# OsJ_14706 1,4-alpha-glucan branching enzyme, Oryza sativa

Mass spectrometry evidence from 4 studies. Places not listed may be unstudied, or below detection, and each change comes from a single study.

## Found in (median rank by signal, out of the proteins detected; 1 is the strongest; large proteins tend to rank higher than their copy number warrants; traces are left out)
• seed  rank 890 of 6000 (1 study)
• leaf  rank 1100 of 7500 (3 studies, 350 to 2000)

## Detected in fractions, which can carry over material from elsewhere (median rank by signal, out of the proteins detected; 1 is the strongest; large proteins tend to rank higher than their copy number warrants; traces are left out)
• mature grain, starch granules  rank 160 of 1200 (1 study)

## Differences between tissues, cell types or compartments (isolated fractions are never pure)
• Oryza sativa; seed vs leaf: 3× higher (n=3)